Bos taurus AMY2A Alpha-amylase

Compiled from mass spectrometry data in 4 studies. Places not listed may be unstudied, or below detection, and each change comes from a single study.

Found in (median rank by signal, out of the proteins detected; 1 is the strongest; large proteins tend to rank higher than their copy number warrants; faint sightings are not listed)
blood plasma — rank 150 of 260 (1 study)
submandibular gland — rank 2100 of 3100 (1 study)
kidney — rank 3300 of 5200 (1 study)

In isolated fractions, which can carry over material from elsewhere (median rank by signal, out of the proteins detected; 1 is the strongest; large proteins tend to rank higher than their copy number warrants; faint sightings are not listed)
BL20 cells, extracellular vesicles (Bos taurus with Theileria annulata) — rank 110 of 810 (1 study)